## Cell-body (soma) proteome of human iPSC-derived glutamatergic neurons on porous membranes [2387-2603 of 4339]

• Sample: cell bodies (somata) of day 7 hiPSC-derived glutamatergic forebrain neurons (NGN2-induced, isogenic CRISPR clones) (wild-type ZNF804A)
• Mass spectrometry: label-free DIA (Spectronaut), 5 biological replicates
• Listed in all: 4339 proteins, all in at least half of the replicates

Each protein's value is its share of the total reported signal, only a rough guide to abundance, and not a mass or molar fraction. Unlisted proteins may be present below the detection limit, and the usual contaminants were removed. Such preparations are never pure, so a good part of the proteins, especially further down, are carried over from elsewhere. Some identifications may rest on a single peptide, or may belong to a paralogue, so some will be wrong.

{"rank": 2387, "gene": "SNX30", "name": "Sorting nexin-30", "share (ppm)": 51, "detected_in": "5/5"}
{"rank": 2388, "gene": "NUDT16L1", "name": "Tudor-interacting repair regulator protein", "share (ppm)": 51, "detected_in": "5/5"}
{"rank": 2389, "gene": "NCK2", "name": "Cytoplasmic protein NCK2", "share (ppm)": 51, "detected_in": "5/5"}
{"rank": 2390, "gene": "EIF2B1", "name": "Translation initiation factor eIF2B subunit alpha", "share (ppm)": 51, "detected_in": "5/5"}
{"rank": 2391, "gene": "NME3", "name": "Nucleoside diphosphate kinase 3", "share (ppm)": 51, "detected_in": "5/5"}
{"rank": 2392, "gene": "EBNA1BP2", "name": "Probable rRNA-processing protein EBP2", "share (ppm)": 51, "detected_in": "5/5"}
{"rank": 2393, "gene": "PPP2R1B", "name": "Serine/threonine-protein phosphatase 2A 65 kDa regulatory subunit A beta isoform", "share (ppm)": 51, "detected_in": "5/5"}
{"rank": 2394, "gene": "CPLX2", "name": "Complexin-2", "share (ppm)": 51, "detected_in": "3/5"}
{"rank": 2395, "gene": "PAPOLA", "name": "Poly(A) polymerase alpha", "share (ppm)": 51, "detected_in": "5/5"}
{"rank": 2396, "gene": "TWF1", "name": "Twinfilin-1", "share (ppm)": 51, "detected_in": "5/5"}
{"rank": 2397, "gene": "MAP7D1", "name": "MAP7 domain-containing protein 1", "share (ppm)": 51, "detected_in": "5/5"}
{"rank": 2398, "gene": "UBR4", "name": "E3 ubiquitin-protein ligase UBR4", "share (ppm)": 51, "detected_in": "5/5"}
{"rank": 2399, "gene": "FTO", "name": "Alpha-ketoglutarate-dependent dioxygenase FTO", "share (ppm)": 51, "detected_in": "5/5"}
{"rank": 2400, "gene": "RASA1", "name": "Ras GTPase-activating protein 1", "share (ppm)": 51, "detected_in": "5/5"}
{"rank": 2401, "gene": "SDHB", "name": "Succinate dehydrogenase [ubiquinone] iron-sulfur subunit, mitochondrial", "share (ppm)": 51, "detected_in": "5/5"}
{"rank": 2402, "gene": "CAMK2G", "name": "Calcium/calmodulin-dependent protein kinase type II subunit gamma", "share (ppm)": 51, "detected_in": "5/5"}
{"rank": 2403, "gene": "TKFC", "name": "Triokinase/FMN cyclase", "share (ppm)": 51, "detected_in": "5/5"}
{"rank": 2404, "gene": "ARL5B/ARL5A", "name": "ADP-ribosylation factor-like protein 5B", "share (ppm)": 51, "detected_in": "4/5"}
{"rank": 2405, "gene": "PIP4K2A", "name": "Phosphatidylinositol 5-phosphate 4-kinase type-2 alpha", "share (ppm)": 51, "detected_in": "5/5"}
{"rank": 2406, "gene": "ZPR1", "name": "Zinc finger protein ZPR1", "share (ppm)": 50, "detected_in": "5/5"}
{"rank": 2407, "gene": "LYPLAL1", "name": "Lysophospholipase-like protein 1", "share (ppm)": 50, "detected_in": "4/5"}
{"rank": 2408, "gene": "SLC25A20", "name": "Mitochondrial carnitine/acylcarnitine carrier protein", "share (ppm)": 50, "detected_in": "5/5"}
{"rank": 2409, "gene": "CCNY", "name": "Cyclin-Y", "share (ppm)": 50, "detected_in": "5/5"}
{"rank": 2410, "gene": "FAM169A", "name": "Soluble lamin-associated protein of 75 kDa", "share (ppm)": 50, "detected_in": "5/5"}
{"rank": 2411, "gene": "PPIL4", "name": "Peptidyl-prolyl cis-trans isomerase-like 4", "share (ppm)": 50, "detected_in": "5/5"}
{"rank": 2412, "gene": "PTPN23", "name": "Tyrosine-protein phosphatase non-receptor type 23", "share (ppm)": 50, "detected_in": "5/5"}
{"rank": 2413, "gene": "MSH6", "name": "DNA mismatch repair protein Msh6", "share (ppm)": 50, "detected_in": "5/5"}
{"rank": 2414, "gene": "FIGNL2", "name": "Fidgetin-like protein 2", "share (ppm)": 50, "detected_in": "5/5"}
{"rank": 2415, "gene": "NEDD8", "name": "Ubiquitin-like protein NEDD8", "share (ppm)": 50, "detected_in": "5/5"}
{"rank": 2416, "gene": "NBEA", "name": "Neurobeachin", "share (ppm)": 50, "detected_in": "5/5"}
{"rank": 2417, "gene": "MPP1", "name": "55 kDa erythrocyte membrane protein", "share (ppm)": 50, "detected_in": "3/5"}
{"rank": 2418, "gene": "THOC1", "name": "THO complex subunit 1", "share (ppm)": 50, "detected_in": "5/5"}
{"rank": 2419, "gene": "SPATS2L", "name": "SPATS2-like protein", "share (ppm)": 50, "detected_in": "5/5"}
{"rank": 2420, "gene": "SMARCD2", "name": "SWI/SNF-related matrix-associated actin-dependent regulator of chromatin subfamily D member 2", "share (ppm)": 50, "detected_in": "5/5"}
{"rank": 2421, "gene": "SNX18", "name": "Sorting nexin-18", "share (ppm)": 50, "detected_in": "5/5"}
{"rank": 2422, "gene": "SLC2A3", "name": "Solute carrier family 2, facilitated glucose transporter member 3", "share (ppm)": 50, "detected_in": "5/5"}
{"rank": 2423, "gene": "DR1", "name": "Protein Dr1", "share (ppm)": 50, "detected_in": "5/5"}
{"rank": 2424, "gene": "WASL", "name": "Actin nucleation-promoting factor WASL", "share (ppm)": 50, "detected_in": "5/5"}
{"rank": 2425, "gene": "POGLUT1", "name": "Protein O-glucosyltransferase 1", "share (ppm)": 50, "detected_in": "5/5"}
{"rank": 2426, "gene": "DERPC", "name": "Decreased expression in renal and prostate cancer protein", "share (ppm)": 50, "detected_in": "4/5"}
{"rank": 2427, "gene": "MLF2", "name": "Myeloid leukemia factor 2", "share (ppm)": 50, "detected_in": "5/5"}
{"rank": 2428, "gene": "DAPK1", "name": "Death-associated protein kinase 1", "share (ppm)": 50, "detected_in": "5/5"}
{"rank": 2429, "gene": "HSD17B8", "name": "(3R)-3-hydroxyacyl-CoA dehydrogenase", "share (ppm)": 50, "detected_in": "5/5"}
{"rank": 2430, "gene": "ARVCF", "name": "Splicing regulator ARVCF", "share (ppm)": 50, "detected_in": "5/5"}
{"rank": 2431, "gene": "PNP", "name": "Purine nucleoside phosphorylase", "share (ppm)": 50, "detected_in": "5/5"}
{"rank": 2432, "gene": "WASHC2C", "name": "WASH complex subunit 2C", "share (ppm)": 50, "detected_in": "5/5"}
{"rank": 2433, "gene": "GORASP2", "name": "Golgi reassembly-stacking protein 2", "share (ppm)": 50, "detected_in": "5/5"}
{"rank": 2434, "gene": "GRIPAP1", "name": "GRIP1-associated protein 1", "share (ppm)": 50, "detected_in": "5/5"}
{"rank": 2435, "gene": "NDRG3", "name": "Protein NDRG3", "share (ppm)": 50, "detected_in": "5/5"}
{"rank": 2436, "gene": "CPOX", "name": "Oxygen-dependent coproporphyrinogen-III oxidase, mitochondrial", "share (ppm)": 50, "detected_in": "5/5"}
{"rank": 2437, "gene": "EXOC6B", "name": "Exocyst complex component 6B", "share (ppm)": 50, "detected_in": "5/5"}
{"rank": 2438, "gene": "TNPO2", "name": "Transportin-2", "share (ppm)": 50, "detected_in": "5/5"}
{"rank": 2439, "gene": "RPS21", "name": "Small ribosomal subunit protein eS21", "share (ppm)": 50, "detected_in": "5/5"}
{"rank": 2440, "gene": "BORCS6", "name": "BLOC-1-related complex subunit 6", "share (ppm)": 50, "detected_in": "5/5"}
{"rank": 2441, "gene": "MRPL17", "name": "Large ribosomal subunit protein bL17m", "share (ppm)": 50, "detected_in": "5/5"}
{"rank": 2442, "gene": "DDX41", "name": "Probable ATP-dependent RNA helicase DDX41", "share (ppm)": 50, "detected_in": "5/5"}
{"rank": 2443, "gene": "PLGRKT", "name": "Plasminogen receptor (KT)", "share (ppm)": 49, "detected_in": "5/5"}
{"rank": 2444, "gene": "ATP6V1D", "name": "V-type proton ATPase subunit D", "share (ppm)": 49, "detected_in": "4/5"}
{"rank": 2445, "gene": "VPS33A", "name": "Vacuolar protein sorting-associated protein 33A", "share (ppm)": 49, "detected_in": "5/5"}
{"rank": 2446, "gene": "GAPVD1", "name": "GTPase-activating protein and VPS9 domain-containing protein 1", "share (ppm)": 49, "detected_in": "5/5"}
{"rank": 2447, "gene": "UBE2L6", "name": "Ubiquitin/ISG15-conjugating enzyme E2 L6", "share (ppm)": 49, "detected_in": "5/5"}
{"rank": 2448, "gene": "RAB4A", "name": "Ras-related protein Rab-4A", "share (ppm)": 49, "detected_in": "5/5"}
{"rank": 2449, "gene": "MAGT1", "name": "Dolichyl-diphosphooligosaccharide--protein glycosyltransferase subunit MAGT1", "share (ppm)": 49, "detected_in": "4/5"}
{"rank": 2450, "gene": "PITHD1", "name": "PITH domain-containing protein 1", "share (ppm)": 49, "detected_in": "5/5"}
{"rank": 2451, "gene": "CELF4", "name": "CUGBP Elav-like family member 4", "share (ppm)": 49, "detected_in": "5/5"}
{"rank": 2452, "gene": "IMP3", "name": "U3 small nucleolar ribonucleoprotein protein IMP3", "share (ppm)": 49, "detected_in": "5/5"}
{"rank": 2453, "gene": "ATP9A", "name": "Probable phospholipid-transporting ATPase IIA", "share (ppm)": 49, "detected_in": "5/5"}
{"rank": 2454, "gene": "GIT1", "name": "ARF GTPase-activating protein GIT1", "share (ppm)": 49, "detected_in": "5/5"}
{"rank": 2455, "gene": "C11orf54", "name": "Ester hydrolase C11orf54", "share (ppm)": 49, "detected_in": "4/5"}
{"rank": 2456, "gene": "DDT", "name": "D-dopachrome decarboxylase", "share (ppm)": 49, "detected_in": "4/5"}
{"rank": 2457, "gene": "REXO2", "name": "Oligoribonuclease, mitochondrial", "share (ppm)": 49, "detected_in": "5/5"}
{"rank": 2458, "gene": "ADPRS", "name": "ADP-ribosylhydrolase ARH3", "share (ppm)": 49, "detected_in": "5/5"}
{"rank": 2459, "gene": "CAMSAP1", "name": "Calmodulin-regulated spectrin-associated protein 1", "share (ppm)": 49, "detected_in": "5/5"}
{"rank": 2460, "gene": "VPS18", "name": "Vacuolar protein sorting-associated protein 18 homolog", "share (ppm)": 49, "detected_in": "5/5"}
{"rank": 2461, "gene": "CIAO2B", "name": "Cytosolic iron-sulfur assembly component 2B", "share (ppm)": 49, "detected_in": "5/5"}
{"rank": 2462, "gene": "CCDC47", "name": "PAT complex subunit CCDC47", "share (ppm)": 49, "detected_in": "5/5"}
{"rank": 2463, "gene": "CHCHD6", "name": "MICOS complex subunit MIC25", "share (ppm)": 49, "detected_in": "5/5"}
{"rank": 2464, "gene": "MRPS11", "name": "Small ribosomal subunit protein uS11m", "share (ppm)": 49, "detected_in": "5/5"}
{"rank": 2465, "gene": "PCYT1A/PCYT1B", "name": "Choline-phosphate cytidylyltransferase A", "share (ppm)": 49, "detected_in": "5/5"}
{"rank": 2466, "gene": "FSD1L", "name": "FSD1-like protein", "share (ppm)": 49, "detected_in": "5/5"}
{"rank": 2467, "gene": "NUBP1", "name": "Cytosolic Fe-S cluster assembly factor NUBP1", "share (ppm)": 49, "detected_in": "5/5"}
{"rank": 2468, "gene": "POTEI", "name": "POTE ankyrin domain family member I", "share (ppm)": 49, "detected_in": "5/5"}
{"rank": 2469, "gene": "NFU1", "name": "NFU1 iron-sulfur cluster scaffold homolog, mitochondrial", "share (ppm)": 49, "detected_in": "5/5"}
{"rank": 2470, "gene": "EMG1", "name": "Ribosomal RNA small subunit methyltransferase NEP1", "share (ppm)": 48, "detected_in": "5/5"}
{"rank": 2471, "gene": "YME1L1", "name": "ATP-dependent zinc metalloprotease YME1L1", "share (ppm)": 48, "detected_in": "5/5"}
{"rank": 2472, "gene": "DLGAP4", "name": "Disks large-associated protein 4", "share (ppm)": 48, "detected_in": "5/5"}
{"rank": 2473, "gene": "MRPS30", "name": "Large ribosomal subunit protein mL65", "share (ppm)": 48, "detected_in": "5/5"}
{"rank": 2474, "gene": "VPS11", "name": "Vacuolar protein sorting-associated protein 11 homolog", "share (ppm)": 48, "detected_in": "5/5"}
{"rank": 2475, "gene": "COQ8A", "name": "Atypical kinase COQ8A, mitochondrial", "share (ppm)": 48, "detected_in": "4/5"}
{"rank": 2476, "gene": "HDHD2", "name": "Haloacid dehalogenase-like hydrolase domain-containing protein 2", "share (ppm)": 48, "detected_in": "5/5"}
{"rank": 2477, "gene": "LARP7", "name": "La-related protein 7", "share (ppm)": 48, "detected_in": "5/5"}
{"rank": 2478, "gene": "GALK1", "name": "Galactokinase", "share (ppm)": 48, "detected_in": "5/5"}
{"rank": 2479, "gene": "HIBADH", "name": "3-hydroxyisobutyrate dehydrogenase, mitochondrial", "share (ppm)": 48, "detected_in": "5/5"}
{"rank": 2480, "gene": "PRKAG1", "name": "5'-AMP-activated protein kinase subunit gamma-1", "share (ppm)": 48, "detected_in": "5/5"}
{"rank": 2481, "gene": "DCAF7", "name": "DDB1- and CUL4-associated factor 7", "share (ppm)": 48, "detected_in": "5/5"}
{"rank": 2482, "gene": "WDR7", "name": "WD repeat-containing protein 7", "share (ppm)": 48, "detected_in": "5/5"}
{"rank": 2483, "gene": "BAALC", "name": "Brain and acute leukemia cytoplasmic protein", "share (ppm)": 48, "detected_in": "4/5"}
{"rank": 2484, "gene": "MRPL27", "name": "Large ribosomal subunit protein bL27m", "share (ppm)": 48, "detected_in": "5/5"}
{"rank": 2485, "gene": "CHMP4B", "name": "Charged multivesicular body protein 4b", "share (ppm)": 48, "detected_in": "5/5"}
{"rank": 2486, "gene": "ISL2", "name": "Insulin gene enhancer protein ISL-2", "share (ppm)": 48, "detected_in": "4/5"}
{"rank": 2487, "gene": "NIT2", "name": "Omega-amidase NIT2", "share (ppm)": 48, "detected_in": "5/5"}
{"rank": 2488, "gene": "FYTTD1", "name": "UAP56-interacting factor", "share (ppm)": 48, "detected_in": "5/5"}
{"rank": 2489, "gene": "SDCBP", "name": "Syntenin-1", "share (ppm)": 48, "detected_in": "5/5"}
{"rank": 2490, "gene": "POMK", "name": "Protein O-mannose kinase", "share (ppm)": 48, "detected_in": "4/5"}
{"rank": 2491, "gene": "MANBA", "name": "Beta-mannosidase", "share (ppm)": 48, "detected_in": "5/5"}
{"rank": 2492, "gene": "TECR", "name": "Very-long-chain enoyl-CoA reductase", "share (ppm)": 48, "detected_in": "5/5"}
{"rank": 2493, "gene": "SORBS2", "name": "Sorbin and SH3 domain-containing protein 2", "share (ppm)": 48, "detected_in": "5/5"}
{"rank": 2494, "gene": "SORT1", "name": "Sortilin", "share (ppm)": 48, "detected_in": "5/5"}
{"rank": 2495, "gene": "GRWD1", "name": "Glutamate-rich WD repeat-containing protein 1", "share (ppm)": 47, "detected_in": "5/5"}
{"rank": 2496, "gene": "HDDC2", "name": "5'-deoxynucleotidase HDDC2", "share (ppm)": 47, "detected_in": "5/5"}
{"rank": 2497, "gene": "DARS2", "name": "Aspartate--tRNA ligase, mitochondrial", "share (ppm)": 47, "detected_in": "5/5"}
{"rank": 2498, "gene": "ACAA1", "name": "3-ketoacyl-CoA thiolase, peroxisomal", "share (ppm)": 47, "detected_in": "5/5"}
{"rank": 2499, "gene": "SLC25A12", "name": "Electrogenic aspartate/glutamate antiporter SLC25A12, mitochondrial", "share (ppm)": 47, "detected_in": "5/5"}
{"rank": 2500, "gene": "UBXN4", "name": "UBX domain-containing protein 4", "share (ppm)": 47, "detected_in": "4/5"}
{"rank": 2501, "gene": "PRKG1", "name": "cGMP-dependent protein kinase 1", "share (ppm)": 47, "detected_in": "5/5"}
{"rank": 2502, "gene": "HMBS", "name": "Porphobilinogen deaminase", "share (ppm)": 47, "detected_in": "5/5"}
{"rank": 2503, "gene": "MCM5", "name": "DNA replication licensing factor MCM5", "share (ppm)": 47, "detected_in": "5/5"}
{"rank": 2504, "gene": "MIX23", "name": "Protein MIX23", "share (ppm)": 47, "detected_in": "4/5"}
{"rank": 2505, "gene": "UMPS", "name": "Uridine 5'-monophosphate synthase", "share (ppm)": 47, "detected_in": "5/5"}
{"rank": 2506, "gene": "CLPB", "name": "Mitochondrial disaggregase", "share (ppm)": 47, "detected_in": "5/5"}
{"rank": 2507, "gene": "POLB", "name": "DNA polymerase beta", "share (ppm)": 47, "detected_in": "5/5"}
{"rank": 2508, "gene": "EI24", "name": "Etoposide-induced protein 2.4 homolog", "share (ppm)": 47, "detected_in": "4/5"}
{"rank": 2509, "gene": "ELAC2", "name": "Zinc phosphodiesterase ELAC protein 2", "share (ppm)": 47, "detected_in": "5/5"}
{"rank": 2510, "gene": "ZCCHC8", "name": "Zinc finger CCHC domain-containing protein 8", "share (ppm)": 47, "detected_in": "5/5"}
{"rank": 2511, "gene": "SCO2", "name": "Protein SCO2 homolog, mitochondrial", "share (ppm)": 47, "detected_in": "5/5"}
{"rank": 2512, "gene": "CCDC134", "name": "Coiled-coil domain-containing protein 134", "share (ppm)": 47, "detected_in": "5/5"}
{"rank": 2513, "gene": "CTSA", "name": "Lysosomal protective protein", "share (ppm)": 47, "detected_in": "5/5"}
{"rank": 2514, "gene": "SRR", "name": "Serine racemase", "share (ppm)": 46, "detected_in": "5/5"}
{"rank": 2515, "gene": "TMEM163", "name": "Transmembrane protein 163", "share (ppm)": 46, "detected_in": "5/5"}
{"rank": 2516, "gene": "CALD1", "name": "Caldesmon", "share (ppm)": 46, "detected_in": "5/5"}
{"rank": 2517, "gene": "ESYT2", "name": "Extended synaptotagmin-2", "share (ppm)": 46, "detected_in": "5/5"}
{"rank": 2518, "gene": "CRNKL1", "name": "Crooked neck-like protein 1", "share (ppm)": 46, "detected_in": "5/5"}
{"rank": 2519, "gene": "GPM6B", "name": "Neuronal membrane glycoprotein M6-b", "share (ppm)": 46, "detected_in": "5/5"}
{"rank": 2520, "gene": "RAB5B", "name": "Ras-related protein Rab-5B", "share (ppm)": 46, "detected_in": "5/5"}
{"rank": 2521, "gene": "ECHDC1", "name": "Ethylmalonyl-CoA decarboxylase", "share (ppm)": 46, "detected_in": "4/5"}
{"rank": 2522, "gene": "SLC2A1", "name": "Solute carrier family 2, facilitated glucose transporter member 1", "share (ppm)": 46, "detected_in": "5/5"}
{"rank": 2523, "gene": "PIP4K2B", "name": "Phosphatidylinositol 5-phosphate 4-kinase type-2 beta", "share (ppm)": 46, "detected_in": "5/5"}
{"rank": 2524, "gene": "ARB2A", "name": "Cotranscriptional regulator ARB2A", "share (ppm)": 46, "detected_in": "5/5"}
{"rank": 2525, "gene": "TMEM132A", "name": "Transmembrane protein 132A", "share (ppm)": 46, "detected_in": "5/5"}
{"rank": 2526, "gene": "INTS13", "name": "Integrator complex subunit 13", "share (ppm)": 46, "detected_in": "5/5"}
{"rank": 2527, "gene": "POU3F2", "name": "POU domain, class 3, transcription factor 2", "share (ppm)": 46, "detected_in": "5/5"}
{"rank": 2528, "gene": "ITPA", "name": "Inosine triphosphate pyrophosphatase", "share (ppm)": 46, "detected_in": "5/5"}
{"rank": 2529, "gene": "CNP", "name": "2',3'-cyclic-nucleotide 3'-phosphodiesterase", "share (ppm)": 46, "detected_in": "5/5"}
{"rank": 2530, "gene": "DRG1", "name": "Developmentally-regulated GTP-binding protein 1", "share (ppm)": 46, "detected_in": "5/5"}
{"rank": 2531, "gene": "REPS1", "name": "RalBP1-associated Eps domain-containing protein 1", "share (ppm)": 46, "detected_in": "5/5"}
{"rank": 2532, "gene": "TACC2", "name": "Transforming acidic coiled-coil-containing protein 2", "share (ppm)": 46, "detected_in": "5/5"}
{"rank": 2533, "gene": "PTDSS2", "name": "Phosphatidylserine synthase 2", "share (ppm)": 46, "detected_in": "5/5"}
{"rank": 2534, "gene": "INTS5", "name": "Integrator complex subunit 5", "share (ppm)": 46, "detected_in": "5/5"}
{"rank": 2535, "gene": "PIGS", "name": "GPI-anchor transamidase component PIGS", "share (ppm)": 46, "detected_in": "5/5"}
{"rank": 2536, "gene": "SMAP2", "name": "Stromal membrane-associated protein 2", "share (ppm)": 46, "detected_in": "5/5"}
{"rank": 2537, "gene": "OSGEP", "name": "tRNA N6-adenosine threonylcarbamoyltransferase", "share (ppm)": 46, "detected_in": "5/5"}
{"rank": 2538, "gene": "ZDHHC17", "name": "Palmitoyltransferase ZDHHC17", "share (ppm)": 45, "detected_in": "5/5"}
{"rank": 2539, "gene": "RBMS1/RBMS3", "name": "RNA-binding motif, single-stranded-interacting protein 1", "share (ppm)": 45, "detected_in": "5/5"}
{"rank": 2540, "gene": "NAA35", "name": "N-alpha-acetyltransferase 35, NatC auxiliary subunit", "share (ppm)": 45, "detected_in": "5/5"}
{"rank": 2541, "gene": "PPP6R3", "name": "Serine/threonine-protein phosphatase 6 regulatory subunit 3", "share (ppm)": 45, "detected_in": "5/5"}
{"rank": 2542, "gene": "UCHL3", "name": "Ubiquitin carboxyl-terminal hydrolase isozyme L3", "share (ppm)": 45, "detected_in": "5/5"}
{"rank": 2543, "gene": "BICD1", "name": "Protein bicaudal D homolog 1", "share (ppm)": 45, "detected_in": "5/5"}
{"rank": 2544, "gene": "TRIM36", "name": "E3 ubiquitin-protein ligase TRIM36", "share (ppm)": 45, "detected_in": "5/5"}
{"rank": 2545, "gene": "ALG5", "name": "Dolichyl-phosphate beta-glucosyltransferase", "share (ppm)": 45, "detected_in": "4/5"}
{"rank": 2546, "gene": "PHAX", "name": "Phosphorylated adapter RNA export protein", "share (ppm)": 45, "detected_in": "5/5"}
{"rank": 2547, "gene": "MAP6", "name": "Microtubule-associated protein 6", "share (ppm)": 45, "detected_in": "5/5"}
{"rank": 2548, "gene": "CISD1", "name": "CDGSH iron-sulfur domain-containing protein 1", "share (ppm)": 45, "detected_in": "5/5"}
{"rank": 2549, "gene": "DDX18", "name": "ATP-dependent RNA helicase DDX18", "share (ppm)": 45, "detected_in": "5/5"}
{"rank": 2550, "gene": "NUP210", "name": "Nuclear pore membrane glycoprotein 210", "share (ppm)": 45, "detected_in": "5/5"}
{"rank": 2551, "gene": "RABGGTB", "name": "Geranylgeranyl transferase type-2 subunit beta", "share (ppm)": 45, "detected_in": "5/5"}
{"rank": 2552, "gene": "WRNIP1", "name": "ATPase WRNIP1", "share (ppm)": 45, "detected_in": "5/5"}
{"rank": 2553, "gene": "SEC24A", "name": "Protein transport protein Sec24A", "share (ppm)": 45, "detected_in": "5/5"}
{"rank": 2554, "gene": "ARL2", "name": "ADP-ribosylation factor-like protein 2", "share (ppm)": 45, "detected_in": "4/5"}
{"rank": 2555, "gene": "POU2F1", "name": "POU domain, class 2, transcription factor 1", "share (ppm)": 45, "detected_in": "5/5"}
{"rank": 2556, "gene": "TOM1", "name": "Target of Myb1 membrane trafficking protein", "share (ppm)": 45, "detected_in": "5/5"}
{"rank": 2557, "gene": "NEUROG3", "name": "Neurogenin-3", "share (ppm)": 45, "detected_in": "4/5"}
{"rank": 2558, "gene": "EXOC5", "name": "Exocyst complex component 5", "share (ppm)": 45, "detected_in": "5/5"}
{"rank": 2559, "gene": "LRSAM1", "name": "E3 ubiquitin-protein ligase LRSAM1", "share (ppm)": 45, "detected_in": "5/5"}
{"rank": 2560, "gene": "EP300", "name": "Histone acetyltransferase p300", "share (ppm)": 45, "detected_in": "5/5"}
{"rank": 2561, "gene": "NRBP1", "name": "Nuclear receptor-binding protein", "share (ppm)": 45, "detected_in": "5/5"}
{"rank": 2562, "gene": "KRAS", "name": "KRAS proto-oncogene, GTPase", "share (ppm)": 45, "detected_in": "5/5"}
{"rank": 2563, "gene": "TGFBR1", "name": "TGF-beta receptor type-1", "share (ppm)": 45, "detected_in": "5/5"}
{"rank": 2564, "gene": "BCCIP", "name": "BRCA2 and CDKN1A-interacting protein", "share (ppm)": 45, "detected_in": "5/5"}
{"rank": 2565, "gene": "METTL3", "name": "N(6)-adenosine-methyltransferase catalytic subunit METTL3", "share (ppm)": 45, "detected_in": "5/5"}
{"rank": 2566, "gene": "SCAMP3", "name": "Secretory carrier-associated membrane protein 3", "share (ppm)": 45, "detected_in": "5/5"}
{"rank": 2567, "gene": "SUSD2", "name": "Sushi domain-containing protein 2", "share (ppm)": 45, "detected_in": "5/5"}
{"rank": 2568, "gene": "BOLA2", "name": "BolA-like protein 2", "share (ppm)": 45, "detected_in": "5/5"}
{"rank": 2569, "gene": "PITRM1", "name": "Presequence protease, mitochondrial", "share (ppm)": 45, "detected_in": "5/5"}
{"rank": 2570, "gene": "ARHGAP17", "name": "Rho GTPase-activating protein 17", "share (ppm)": 45, "detected_in": "5/5"}
{"rank": 2571, "gene": "LIMA1", "name": "LIM domain and actin-binding protein 1", "share (ppm)": 44, "detected_in": "5/5"}
{"rank": 2572, "gene": "MRPS35", "name": "Small ribosomal subunit protein mS35", "share (ppm)": 44, "detected_in": "5/5"}
{"rank": 2573, "gene": "XXYLT1", "name": "Xyloside xylosyltransferase 1", "share (ppm)": 44, "detected_in": "5/5"}
{"rank": 2574, "gene": "CCDC22", "name": "Coiled-coil domain-containing protein 22", "share (ppm)": 44, "detected_in": "5/5"}
{"rank": 2575, "gene": "STRN", "name": "Striatin", "share (ppm)": 44, "detected_in": "5/5"}
{"rank": 2576, "gene": "MRPS7", "name": "Small ribosomal subunit protein uS7m", "share (ppm)": 44, "detected_in": "5/5"}
{"rank": 2577, "gene": "SMARCAD1", "name": "SWI/SNF-related matrix-associated actin-dependent regulator of chromatin subfamily A containing DEAD/H box 1", "share (ppm)": 44, "detected_in": "5/5"}
{"rank": 2578, "gene": "EIF2B3", "name": "Translation initiation factor eIF2B subunit gamma", "share (ppm)": 44, "detected_in": "5/5"}
{"rank": 2579, "gene": "PCBP4", "name": "Poly(rC)-binding protein 4", "share (ppm)": 44, "detected_in": "5/5"}
{"rank": 2580, "gene": "AARS2", "name": "Alanine--tRNA ligase, mitochondrial", "share (ppm)": 44, "detected_in": "5/5"}
{"rank": 2581, "gene": "PGM1", "name": "Phosphoglucomutase-1", "share (ppm)": 44, "detected_in": "5/5"}
{"rank": 2582, "gene": "TAF15", "name": "TATA-binding protein-associated factor 2N", "share (ppm)": 44, "detected_in": "5/5"}
{"rank": 2583, "gene": "SAMHD1", "name": "Deoxynucleoside triphosphate triphosphohydrolase SAMHD1", "share (ppm)": 44, "detected_in": "5/5"}
{"rank": 2584, "gene": "BAZ2B", "name": "Bromodomain adjacent to zinc finger domain protein 2B", "share (ppm)": 44, "detected_in": "5/5"}
{"rank": 2585, "gene": "STAG1", "name": "Cohesin subunit SA-1", "share (ppm)": 44, "detected_in": "5/5"}
{"rank": 2586, "gene": "CUL1", "name": "Cullin-1", "share (ppm)": 44, "detected_in": "5/5"}
{"rank": 2587, "gene": "CTSZ", "name": "Cathepsin X", "share (ppm)": 44, "detected_in": "4/5"}
{"rank": 2588, "gene": "C3", "name": "Complement C3", "share (ppm)": 44, "detected_in": "5/5"}
{"rank": 2589, "gene": "RRAGA", "name": "Ras-related GTP-binding protein A", "share (ppm)": 44, "detected_in": "5/5"}
{"rank": 2590, "gene": "OS9", "name": "Protein OS-9", "share (ppm)": 44, "detected_in": "5/5"}
{"rank": 2591, "gene": "MEST", "name": "Mesoderm-specific transcript homolog protein", "share (ppm)": 44, "detected_in": "4/5"}
{"rank": 2592, "gene": "SNAP91", "name": "Clathrin coat assembly protein AP180", "share (ppm)": 44, "detected_in": "5/5"}
{"rank": 2593, "gene": "TLE5", "name": "TLE family member 5", "share (ppm)": 44, "detected_in": "4/5"}
{"rank": 2594, "gene": "ZMIZ1", "name": "Zinc finger MIZ domain-containing protein 1", "share (ppm)": 43, "detected_in": "5/5"}
{"rank": 2595, "gene": "USP47", "name": "Ubiquitin carboxyl-terminal hydrolase 47", "share (ppm)": 43, "detected_in": "5/5"}
{"rank": 2596, "gene": "RUFY2", "name": "RUN and FYVE domain-containing protein 2", "share (ppm)": 43, "detected_in": "5/5"}
{"rank": 2597, "gene": "WDR74", "name": "WD repeat-containing protein 74", "share (ppm)": 43, "detected_in": "5/5"}
{"rank": 2598, "gene": "MCM3AP", "name": "Germinal-center associated nuclear protein", "share (ppm)": 43, "detected_in": "5/5"}
{"rank": 2599, "gene": "PURA", "name": "Transcriptional activator protein Pur-alpha", "share (ppm)": 43, "detected_in": "5/5"}
{"rank": 2600, "gene": "SEC11C", "name": "Signal peptidase complex catalytic subunit SEC11C", "share (ppm)": 43, "detected_in": "5/5"}
{"rank": 2601, "gene": "DHX36", "name": "ATP-dependent DNA/RNA helicase DHX36", "share (ppm)": 43, "detected_in": "5/5"}
{"rank": 2602, "gene": "EXOSC9", "name": "Exosome complex component RRP45", "share (ppm)": 43, "detected_in": "5/5"}
{"rank": 2603, "gene": "HIBCH", "name": "3-hydroxyisobutyryl-CoA hydrolase, mitochondrial", "share (ppm)": 43, "detected_in": "5/5"}